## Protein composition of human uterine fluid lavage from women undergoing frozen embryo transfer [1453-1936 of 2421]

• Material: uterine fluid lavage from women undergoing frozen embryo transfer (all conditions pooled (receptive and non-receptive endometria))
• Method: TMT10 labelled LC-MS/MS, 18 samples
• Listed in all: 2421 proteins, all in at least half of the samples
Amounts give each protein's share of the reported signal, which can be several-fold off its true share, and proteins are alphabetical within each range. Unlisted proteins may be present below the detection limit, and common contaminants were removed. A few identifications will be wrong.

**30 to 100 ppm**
• A0A087WZV9 – D-aminoacyl-tRNA deacylase
• ABCE1 – ATP-binding cassette sub-family E member 1
• ABRACL – Costars family protein ABRACL
• ACADVL – Very long-chain specific acyl-CoA dehydrogenase, mitochondrial
• ACAP2 – Arf-GAP with coiled-coil, ANK repeat and PH domain-containing protein 2
• ACAT2 – Acetyl-CoA acetyltransferase, cytosolic
• ACIN1 – Apoptotic chromatin condensation inducer in the nucleus
• ACSL1 – Long-chain-fatty-acid--CoA ligase 1
• ACSS2 – Acetyl-coenzyme A synthetase, cytoplasmic
• ACTBL2 – Beta-actin-like protein 2
• ACTL6A – Actin-like protein 6A
• ADD1 – Alpha-adducin
• ADPRS – ADP-ribosylhydrolase ARH3
• AHSA1 – Activator of 90 kDa heat shock protein ATPase homolog 1
• AIF1L – Allograft inflammatory factor 1-like
• AIFM1 – Apoptosis-inducing factor 1, mitochondrial
• AIMP1 – Aminoacyl tRNA synthase complex-interacting multifunctional protein 1
• AKAP13 – A-kinase anchor protein 13
• ALDH4A1 – Delta-1-pyrroline-5-carboxylate dehydrogenase, mitochondrial
• ALOX5 – Polyunsaturated fatty acid 5-lipoxygenase
• ANG – Angiogenin
• ANXA13 – Annexin A13
• AP1M2 – AP-1 complex subunit mu-2
• API5 – Apoptosis inhibitor 5
• APIP – Methylthioribulose-1-phosphate dehydratase
• APPL1 – DCC-interacting protein 13-alpha
• ARHGAP18 – Rho GTPase-activating protein 18
• ARHGAP25 – Rho GTPase-activating protein 25
• ARHGEF1 – Rho guanine nucleotide exchange factor 1
• ARSA – Arylsulfatase A
• ARSB – Arylsulfatase B
• ATL3 – Atlastin-3
• ATP1B1 – Sodium/potassium-transporting ATPase subunit beta-1
• ATP5F1E – ATP synthase F(1) complex subunit epsilon, mitochondrial
• ATP5PD – ATP synthase peripheral stalk subunit d, mitochondrial
• BAG3 – BAG family molecular chaperone regulator 3
• BANF1 – Barrier-to-autointegration factor
• BCL2L15 – Bcl-2-like protein 15
• BID – BH3-interacting domain death agonist
• BPIFB2 – BPI fold-containing family B member 2
• BTF3 – Transcription factor BTF3
• C1QA – Complement C1q subcomponent subunit A
• C4B – Complement C4-B
• C4BPB – C4b-binding protein beta chain
• C5AR1 – C5a anaphylatoxin chemotactic receptor 1
• CAD – Multifunctional protein CAD
• CAPRIN1 – Caprin-1
• CCDC6 – Coiled-coil domain-containing protein 6
• CCN1 – CCN family member 1
• CCN2 – CCN family member 2
• CD36 – Platelet glycoprotein 4
• CD82 – CD82 antigen
• CDKN2AIP – CDKN2A-interacting protein
• CEACAM6 – Cell adhesion molecule CEACAM6
• CEACAM7 – Cell adhesion molecule CEACAM7
• CERT1 – Ceramide transfer protein
• CHAD – Chondroadherin
• CHMP5 – Charged multivesicular body protein 5
• CHP1 – Calcineurin B homologous protein 1
• CKMT1A – Creatine kinase U-type, mitochondrial
• CLC – Galectin-10
• CMAS – N-acylneuraminate cytidylyltransferase
• CNN3 – Calponin-3
• COL12A1 – Collagen alpha-1(XII) chain
• COMT – Catechol O-methyltransferase
• COPS3 – COP9 signalosome complex subunit 3
• COPZ1 – Coatomer subunit zeta-1
• CORO7 – Coronin-7
• COX4I1 – Cytochrome c oxidase subunit 4 isoform 1, mitochondrial
• CPD – Carboxypeptidase D
• CPN1 – Carboxypeptidase N catalytic chain
• CPNE2 – Copine-2
• CPQ – Carboxypeptidase Q
• CPSF6 – Cleavage and polyadenylation specificity factor subunit 6
• CRCT1 – Cysteine-rich C-terminal protein 1
• CRISP1 – Cysteine-rich secretory protein 1
• CRKL – Crk-like protein
• CSDE1 – Cold shock domain-containing protein E1
• CSK – Tyrosine-protein kinase CSK
• CSNK1A1 – Casein kinase I isoform alpha
• CSRP2 – Cysteine and glycine-rich protein 2
• CST1 – Cystatin-SN
• CST4 – Cystatin-S
• CUL4A – Cullin-4A
• CUTA – Protein CutA
• CXCL5 – C-X-C motif chemokine 5
• CXCL8 – Interleukin-8
• CYB5A – Cytochrome b5
• CYB5R2 – NADH-cytochrome b5 reductase 2
• CYB5R3 – NADH-cytochrome b5 reductase 3
• DAG1 – Dystroglycan 1
• DCPS – m7GpppX diphosphatase
• DCUN1D1 – DCN1-like protein 1
• DHX15 – ATP-dependent RNA helicase DHX15
• DNAJA1 – DnaJ homolog subfamily A member 1
• DNAJB6 – DnaJ homolog subfamily B member 6
• DNAJC13 – DnaJ homolog subfamily C member 13
• DNM1L – Dynamin-1-like protein
• DNPH1 – 5-hydroxymethyl-dUMP N-hydrolase
• DOK3 – Docking protein 3
• DSG2 – Desmoglein-2
• DTYMK – Thymidylate kinase
• DYNC1I2 – Cytoplasmic dynein 1 intermediate chain 2
• DYNC1LI2 – Cytoplasmic dynein 1 light intermediate chain 2
• ECI1 – Enoyl-CoA delta isomerase 1, mitochondrial
• EHD4 – EH domain-containing protein 4
• EIF2S1 – Eukaryotic translation initiation factor 2 subunit 1
• EIF2S2 – Eukaryotic translation initiation factor 2 subunit 2
• EIF3D – Eukaryotic translation initiation factor 3 subunit D
• EIF3H – Eukaryotic translation initiation factor 3 subunit H
• EIF3I – Eukaryotic translation initiation factor 3 subunit I
• EIF3J – Eukaryotic translation initiation factor 3 subunit J
• EIF3L – Eukaryotic translation initiation factor 3 subunit L
• EIF4A2 – Eukaryotic initiation factor 4A-II
• EIF4G1 – Eukaryotic translation initiation factor 4 gamma 1
• ELAVL1 – ELAV-like protein 1
• ELOC – Elongin-C
• EPB41 – Protein 4.1
• EPCAM – Epithelial cell adhesion molecule
• EPDR1 – Mammalian ependymin-related protein 1
• EPX – Eosinophil peroxidase
• EVI2B – Protein EVI2B
• F10 – Coagulation factor X
• F13B – Coagulation factor XIII B chain
• FAM3B – Protein FAM3B
• FARSA – Phenylalanine--tRNA ligase alpha subunit
• FARSB – Phenylalanine--tRNA ligase beta subunit
• FAU – 40S ribosomal protein S30
• FBP2 – Fructose-1,6-bisphosphatase isozyme 2
• FCHO2 – F-BAR domain only protein 2
• FDPS – Farnesyl pyrophosphate synthase
• FEN1 – Flap endonuclease 1
• FKBP5 – Peptidyl-prolyl cis-trans isomerase FKBP5
• FMOD – Fibromodulin
• FSTL3 – Follistatin-related protein 3
• FUBP3 – Far upstream element-binding protein 3
• FUCA2 – Plasma alpha-L-fucosidase
• FUT6 – 4-galactosyl-N-acetylglucosaminide 3-alpha-L-fucosyltransferase FUT6
• GBA – Glucosylceramidase
• GBP2 – Guanylate-binding protein 2
• GCHFR – GTP cyclohydrolase 1 feedback regulatory protein
• GCLC – Glutamate--cysteine ligase catalytic subunit
• GFUS – GDP-L-fucose synthase
• GIMAP4 – GTPase IMAP family member 4
• GIPC1 – PDZ domain-containing protein GIPC1
• GLRX3 – Glutaredoxin-3
• GMPPA – Mannose-1-phosphate guanylyltransferase regulatory subunit alpha
• GMPPB – Mannose-1-phosphate guanylyltransferase catalytic subunit beta
• GMPS – GMP synthase [glutamine-hydrolyzing]
• GNA13 – Guanine nucleotide-binding protein subunit alpha-13
• GNB4 – Guanine nucleotide-binding protein subunit beta-4
• GNPDA2 – Glucosamine-6-phosphate deaminase 2
• GORASP2 – Golgi reassembly-stacking protein 2
• GOT2 – Aspartate aminotransferase, mitochondrial
• GPC1 – Glypican-1
• GPC4 – Glypican-4
• GPD2 – Glycerol-3-phosphate dehydrogenase, mitochondrial
• GPHN – Gephyrin
• GPLD1 – Phosphatidylinositol-glycan-specific phospholipase D
• GPS1 – COP9 signalosome complex subunit 1
• H2AZ1 – Histone H2A.Z
• H3BN98 – 40S ribosomal protein S15a
• HAGH – Hydroxyacylglutathione hydrolase, mitochondrial
• HDGFRP3 – Hepatoma-derived growth factor, related protein 3, isoform CRA_a
• HDHD2 – Haloacid dehalogenase-like hydrolase domain-containing protein 2
• HGS – Hepatocyte growth factor-regulated tyrosine kinase substrate
• HLA-C – HLA class I histocompatibility antigen, C alpha chain
• HLA-DRB1 – HLA class II histocompatibility antigen, DRB1 beta chain
• HM13 – Signal peptide peptidase
• HMGN5 – High mobility group nucleosome-binding domain-containing protein 5
• HMOX2 – Heme oxygenase 2
• HNRNPA0 – Heterogeneous nuclear ribonucleoprotein A0
• HNRNPF – Heterogeneous nuclear ribonucleoprotein F
• HNRNPH2 – Heterogeneous nuclear ribonucleoprotein H2
• HPCAL1 – Hippocalcin-like protein 1
• HPR – Haptoglobin-related protein
• HSPA4L – Heat shock 70 kDa protein 4L
• HUWE1 – E3 ubiquitin-protein ligase HUWE1
• HYI – Putative hydroxypyruvate isomerase
• IAH1 – Isoamyl acetate-hydrolyzing esterase 1 homolog
• IARS1 – Isoleucine--tRNA ligase, cytoplasmic
• IFI30 – Gamma-interferon-inducible lysosomal thiol reductase
• IGF1 – Insulin-like growth factor 1
• IGF2 – Insulin-like growth factor 2
• IGFALS – Insulin-like growth factor-binding protein complex acid labile subunit
• IGHD – Immunoglobulin heavy constant delta
• IGHV1-18 – Immunoglobulin heavy variable 1-18
• IGHV2OR16-5 – Immunoglobulin heavy variable 2/OR16-5 (non-functional)
• IGHV3-35 – Probable non-functional immunoglobulin heavy variable 3-35
• IGHV3-64D – Immunoglobulin heavy variable 3-64D
• IGKJ5 – Immunoglobulin kappa joining 5
• IGKV1D-13 – Immunoglobulin kappa variable 1D-13
• IGKV2D-29 – Immunoglobulin kappa variable 2D-29
• IGLV2-18 – Immunoglobulin lambda variable 2-18
• IGLV3-19 – Immunoglobulin lambda variable 3-19
• IGLV3-27 – Immunoglobulin lambda variable 3-27
• IGLV5-39 – Immunoglobulin lambda variable 5-39
• IGLV5-45 – Immunoglobulin lambda variable 5-45
• IL19 – Interleukin-19
• IL36G – Interleukin-36 gamma
• ILK – Integrin-linked protein kinase
• IMPA2 – Inositol monophosphatase 2
• IMPDH1 – Inosine-5'-monophosphate dehydrogenase 1
• INPP1 – Inositol polyphosphate 1-phosphatase
• ISLR – Immunoglobulin superfamily containing leucine-rich repeat protein
• ITGA6 – Integrin alpha-6
• KCNAB2 – Voltage-gated potassium channel subunit beta-2
• KCTD12 – BTB/POZ domain-containing protein KCTD12
• KHDRBS1 – KH domain-containing, RNA-binding, signal transduction-associated protein 1
• KLK5 – Kallikrein-5
• LARP1 – La-related protein 1
• LCAT – Phosphatidylcholine-sterol acyltransferase
• LHPP – Phospholysine phosphohistidine inorganic pyrophosphate phosphatase
• LMNB2 – Lamin-B2
• LPA – Apolipoprotein(a)
• LRRC20 – Leucine-rich repeat-containing protein 20
• LRRC59 – Leucine-rich repeat-containing protein 59
• LSAMP – Limbic system-associated membrane protein
• LSM3 – U6 snRNA-associated Sm-like protein LSm3
• LTBP4 – Latent-transforming growth factor beta-binding protein 4
• LXN – Latexin
• LZIC – Protein LZIC
• MAB21L4 – Protein mab-21-like 4
• MAGOHB – Protein mago nashi homolog 2
• MAN2A1 – Alpha-mannosidase 2
• MAP2K3 – Dual specificity mitogen-activated protein kinase kinase 3
• MAPK14 – Mitogen-activated protein kinase 14
• MAPRE1 – Microtubule-associated protein RP/EB family member 1
• MAPRE2 – Microtubule-associated protein RP/EB family member 2
• MARS1 – Methionine--tRNA ligase, cytoplasmic
• MAT2B – Methionine adenosyltransferase 2 subunit beta
• MATR3 – Matrin-3
• MBP – Myelin basic protein
• ME2 – NAD-dependent malic enzyme, mitochondrial
• MEMO1 – Protein MEMO1
• MESD – LRP chaperone MESD
• METAP1 – Methionine aminopeptidase 1
• METAP2 – Methionine aminopeptidase 2
• METTL7A – Methyltransferase-like protein 7A
• MGLL – Monoglyceride lipase
• MIEN1 – Migration and invasion enhancer 1
• MSRA – Mitochondrial peptide methionine sulfoxide reductase
• MYG1 – MYG1 exonuclease
• MYH10 – Myosin-10
• MYO1B – Unconventional myosin-Ib
• NASP – Nuclear autoantigenic sperm protein
• NDRG2 – Protein NDRG2
• NDUFV1 – NADH dehydrogenase [ubiquinone] flavoprotein 1, mitochondrial
• NIF3L1 – NIF3-like protein 1
• NIT1 – Deaminated glutathione amidase
• NLRC4 – NLR family CARD domain-containing protein 4
• NMT1 – Glycylpeptide N-tetradecanoyltransferase 1
• NT5C2 – Cytosolic purine 5'-nucleotidase
• NUDT16 – U8 snoRNA-decapping enzyme
• NUDT21 – Cleavage and polyadenylation specificity factor subunit 5
• NUMA1 – Nuclear mitotic apparatus protein 1
• OLR1 – Oxidized low-density lipoprotein receptor 1
• OSBP – Oxysterol-binding protein 1
• OVGP1 – Oviduct-specific glycoprotein
• OXR1 – Oxidation resistance protein 1
• PACSIN3 – Protein kinase C and casein kinase substrate in neurons protein 3
• PAFAH1B2 – Platelet-activating factor acetylhydrolase IB subunit alpha2
• PCNA – Proliferating cell nuclear antigen
• PDCD10 – Programmed cell death protein 10
• PDCD5 – Programmed cell death protein 5
• PDLIM2 – PDZ and LIM domain protein 2
• PEA15 – Astrocytic phosphoprotein PEA-15
• PEBP4 – Phosphatidylethanolamine-binding protein 4
• PEPD – Xaa-Pro dipeptidase
• PF4V1 – Platelet factor 4 variant
• PFAS – Phosphoribosylformylglycinamidine synthase
• PFN2 – Profilin
• PGM3 – Phosphoacetylglucosamine mutase
• PGP – Glycerol-3-phosphate phosphatase
• PHB1 – Prohibitin 1
• PICALM – Phosphatidylinositol-binding clathrin assembly protein
• PIP4K2A – Phosphatidylinositol 5-phosphate 4-kinase type-2 alpha
• PKP2 – Plakophilin-2
• PLA2G2A – Phospholipase A2, membrane associated
• PLBD2 – Putative phospholipase B-like 2
• PLCB3 – 1-phosphatidylinositol 4,5-bisphosphate phosphodiesterase beta-3
• PLCG2 – 1-phosphatidylinositol 4,5-bisphosphate phosphodiesterase gamma-2
• PLEKHO2 – Pleckstrin homology domain-containing family O member 2
• POR – NADPH--cytochrome P450 reductase
• PPCS – Phosphopantothenate--cysteine ligase
• PPIC – Peptidyl-prolyl cis-trans isomerase C
• PPIF – Peptidyl-prolyl cis-trans isomerase F, mitochondrial
• PPM1B – Protein phosphatase 1B
• PPP1R7 – Protein phosphatase 1 regulatory subunit 7
• PPP6C – Serine/threonine-protein phosphatase 6 catalytic subunit
• PRCP – Lysosomal Pro-X carboxypeptidase
• PRG4 – Proteoglycan 4
• PRNP – Major prion protein
• PROM2 – Prominin-2
• PRPF40A – Pre-mRNA-processing factor 40 homolog A
• PRPS2 – Ribose-phosphate pyrophosphokinase 2
• PSAT1 – Phosphoserine aminotransferase
• PSMC5 – 26S proteasome regulatory subunit 8
• PSMD10 – 26S proteasome non-ATPase regulatory subunit 10
• PSMD11 – 26S proteasome non-ATPase regulatory subunit 11
• PSMD14 – 26S proteasome non-ATPase regulatory subunit 14
• PSMD4 – 26S proteasome non-ATPase regulatory subunit 4
• PTK7 – Inactive tyrosine-protein kinase 7
• PTPN11 – Tyrosine-protein phosphatase non-receptor type 11
• PTPN23 – Tyrosine-protein phosphatase non-receptor type 23
• PURA – Transcriptional activator protein Pur-alpha
• PYM1 – Partner of Y14 and mago
• RAB13 – Ras-related protein Rab-13
• RAB24 – Ras-related protein Rab-24
• RAB25 – Ras-related protein Rab-25
• RAB31 – Ras-related protein Rab-31
• RAB8A – Ras-related protein Rab-8A
• RAB8B – Ras-related protein Rab-8B
• RACGAP1 – Rac GTPase-activating protein 1
• RAD23A – UV excision repair protein RAD23 homolog A
• RALA – Ras-related protein Ral-A
• RALY – RNA-binding protein Raly
• RBM8A – RNA-binding protein 8A
• RBX1 – E3 ubiquitin-protein ligase RBX1
• REXO2 – Oligoribonuclease, mitochondrial
• RIDA – 2-iminobutanoate/2-iminopropanoate deaminase
• RNASE2 – Non-secretory ribonuclease
• RPL11 – Large ribosomal subunit protein uL5
• RPL9 – Large ribosomal subunit protein uL6
• RPLP0 – Large ribosomal subunit protein uL10
• RPS10 – Small ribosomal subunit protein eS10
• RPS21 – 40S ribosomal protein S21
• RPS23 – Small ribosomal subunit protein uS12
• RPS26 – Small ribosomal subunit protein eS26
• RUVBL1 – RuvB-like 1
• SAA2 – Serum amyloid A-2 protein
• SACM1L – Phosphatidylinositol-3-phosphatase SAC1
• SAMD9 – Sterile alpha motif domain-containing protein 9
• SCFD1 – Sec1 family domain-containing protein 1
• SCRN1 – Secernin-1
• SDCBP2 – Syntenin-2
• SDHA – Succinate dehydrogenase [ubiquinone] flavoprotein subunit, mitochondrial
• SEC24C – Protein transport protein Sec24C
• SELENOP – Selenoprotein P
• SEPT5 – HCG2002594, isoform CRA_c
• SEPTIN11 – Septin-11
• SEPTIN6 – Septin-6
• SF1 – Splicing factor 1
• SF3B1 – Splicing factor 3B subunit 1
• SF3B2 – Splicing factor 3B subunit 2
• SH3GLB1 – Endophilin-B1
• SH3GLB2 – Endophilin-B2
• SIGLEC5 – Sialic acid-binding Ig-like lectin 5
• SLC25A24 – Mitochondrial adenyl nucleotide antiporter SLC25A24
• SLC2A1 – Solute carrier family 2, facilitated glucose transporter member 1
• SLC5A8 – Sodium-coupled monocarboxylate transporter 1
• SMPDL3B – Acid sphingomyelinase-like phosphodiesterase 3b
• SNRNP70 – U1 small nuclear ribonucleoprotein 70 kDa
• SNRPA1 – U2 small nuclear ribonucleoprotein A'
• SNRPD3 – Small nuclear ribonucleoprotein Sm D3
• SNRPE – Small nuclear ribonucleoprotein E
• SNX1 – Sorting nexin-1
• SNX12 – Sorting nexin-12
• SPCS2 – Signal peptidase complex subunit 2
• SRM – Spermidine synthase
• SRRT – Serrate RNA effector molecule homolog
• SSR1 – Translocon-associated protein subunit alpha
• STARD10 – START domain-containing protein 10
• STAT3 – Signal transducer and activator of transcription 3
• STC2 – Stanniocalcin-2
• STEAP4 – Metalloreductase STEAP4
• STK39 – STE20/SPS1-related proline-alanine-rich protein kinase
• SUCLA2 – Succinate--CoA ligase
• SUCLG2 – Succinate--CoA ligase [GDP-forming] subunit beta, mitochondrial
• SULT1A1 – Sulfotransferase 1A1
• SUN2 – SUN domain-containing protein 2
• SYTL1 – Synaptotagmin-like protein 1
• TACC2 – Transforming acidic coiled-coil-containing protein 2
• TAX1BP3 – Tax1-binding protein 3
• TCEA1 – Transcription elongation factor A protein 1
• TMBIM1 – Protein lifeguard 3
• TOM1 – Target of Myb1 membrane trafficking protein
• TOR1AIP1 – Torsin-1A-interacting protein 1
• TPM1 – Tropomyosin 1 (Alpha), isoform CRA_m
• TPMT – Thiopurine S-methyltransferase
• TPRG1 – Tumor protein p63-regulated gene 1 protein
• TRH – Pro-thyrotropin-releasing hormone
• TRIR – Telomerase RNA component interacting RNase
• TSG101 – Tumor susceptibility gene 101 protein
• TSN – Translin
• TSPAN8 – Tetraspanin-8
• TSPO – Translocator protein
• U2AF2 – Splicing factor U2AF 65 kDa subunit
• UBAP2L – Ubiquitin-associated protein 2-like
• UBE2M – NEDD8-conjugating enzyme Ubc12
• UBXN1 – UBX domain-containing protein 1
• UFD1 – Ubiquitin recognition factor in ER-associated degradation protein 1
• UFM1 – Ubiquitin-fold modifier 1
• UNC13D – Protein unc-13 homolog D
• UQCRC1 – Cytochrome b-c1 complex subunit 1, mitochondrial
• USP9X – Ubiquitin carboxyl-terminal hydrolase 9X
• VAMP8 – Vesicle-associated membrane protein 8
• VAPA – Vesicle-associated membrane protein-associated protein A
• VAPB – Vesicle-associated membrane protein-associated protein B/C
• VARS1 – Valine--tRNA ligase
• VPS36 – Vacuolar protein-sorting-associated protein 36
• WAS – Actin nucleation-promoting factor WAS
• WASHC2C – WASH complex subunit 2C
• WFDC12 – WAP four-disulfide core domain protein 12
• YBX1 – Nuclease-sensitive element-binding protein 1
• YBX3 – Y-box-binding protein 3

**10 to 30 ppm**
• ACAT1 – Acetyl-CoA acetyltransferase, mitochondrial
• ACYP1 – Acylphosphatase
• AGFG1 – Arf-GAP domain and FG repeat-containing protein 1
• ALDH6A1 – Methylmalonate-semialdehyde/malonate-semialdehyde dehydrogenase [acylating], mitochondrial
• ALOX5AP – Arachidonate 5-lipoxygenase-activating protein
• AP1M1 – AP-1 complex subunit mu-1
• AP3B1 – AP-3 complex subunit beta-1
• ARFGAP3 – ADP-ribosylation factor GTPase-activating protein 3
• ATP6AP2 – Renin receptor
• ATP6V1D – V-type proton ATPase subunit D
• C11orf68 – UPF0696 protein C11orf68
• CD93 – Complement component C1q receptor
• CDH13 – Cadherin-13
• CDKN1B – Cyclin-dependent kinase inhibitor 1B
• CHCHD3 – MICOS complex subunit
• CRTAC1 – Cartilage acidic protein 1
• CXCL6 – C-X-C motif chemokine 6
• DDX6 – Probable ATP-dependent RNA helicase DDX6
• DNAJC3 – DnaJ homolog subfamily C member 3
• DNAJC9 – DnaJ homolog subfamily C member 9
• DTD1 – D-aminoacyl-tRNA deacylase 1
• ECHDC1 – Ethylmalonyl-CoA decarboxylase
• ENDOD1 – Endonuclease domain-containing 1 protein
• ENPP2 – Autotaxin
• EPHX2 – Bifunctional epoxide hydrolase 2
• ERBB2 – Receptor tyrosine-protein kinase erbB-2
• GFPT1 – Glutamine--fructose-6-phosphate aminotransferase [isomerizing] 1
• GNPNAT1 – Glucosamine 6-phosphate N-acetyltransferase
• HDGFL2 – Hepatoma-derived growth factor-related protein 2
• HMGN3 – High mobility group nucleosome-binding domain-containing protein 3
• HSDL2 – Hydroxysteroid dehydrogenase-like protein 2
• IGHV5-51 – Immunoglobulin heavy variable 5-51
• IL1RAP – Interleukin-1 receptor accessory protein
• ISG15 – Ubiquitin-like protein ISG15
• K7EQZ3 – Kunitz-type protease inhibitor 2
• LGALS9B – Galectin-9B
• LRRC47 – Leucine-rich repeat-containing protein 47
• LRRC57 – Leucine-rich repeat-containing protein 57
• LSM6 – U6 snRNA-associated Sm-like protein LSm6
• LYNX1 – Ly-6/neurotoxin-like protein 1
• MST1 – Hepatocyte growth factor-like protein
• NDNF – Protein NDNF
• NECAP2 – Adaptin ear-binding coat-associated protein 2
• OAF – Out at first protein homolog
• OPLAH – 5-oxoprolinase
• PAPSS1 – Bifunctional 3'-phosphoadenosine 5'-phosphosulfate synthase 1
• PDCD4 – Programmed cell death protein 4
• PDHA1 – Pyruvate dehydrogenase E1 component subunit alpha, somatic form, mitochondrial
• PFKFB2 – 6-phosphofructo-2-kinase/fructose-2,6-bisphosphatase 2
• PGC – Gastricsin
• PPIG – Peptidyl-prolyl cis-trans isomerase G
• PPP1R2 – Protein phosphatase inhibitor 2
• PRRC1 – Protein PRRC1
• PSIP1 – PC4 and SFRS1-interacting protein
• QNG1 – Queuosine 5'-phosphate N-glycosylase/hydrolase
• RAP2B – Ras-related protein Rap-2b
• RHCG – Ammonium transporter Rh type C
• RPL14 – Large ribosomal subunit protein eL14
• RPS27 – Small ribosomal subunit protein eS27
• RTN4 – Reticulon-4
• SEC31A – Protein transport protein Sec31A
• SEPTIN8 – Septin-8
• SGTA – Small glutamine-rich tetratricopeptide repeat-containing protein alpha
• SH3KBP1 – SH3 domain-containing kinase-binding protein 1
• SKP1 – S-phase kinase-associated protein 1
• SLTM – SAFB-like transcription modulator
• SULT2B1 – Sulfotransferase 2B1
• SUSD2 – Sushi domain-containing protein 2
• TACSTD2 – Tumor-associated calcium signal transducer 2
• TCOF1 – Treacle protein
• TFRC – Transferrin receptor protein 1
• THOP1 – Thimet oligopeptidase
• TIAL1 – Nucleolysin TIAR
• TLR2 – Toll-like receptor 2
• TSNAX – Translin-associated protein X
• UBE2D2 – Ubiquitin-conjugating enzyme E2 D2
• UBR4 – E3 ubiquitin-protein ligase UBR4
• UFC1 – Ubiquitin-fold modifier-conjugating enzyme 1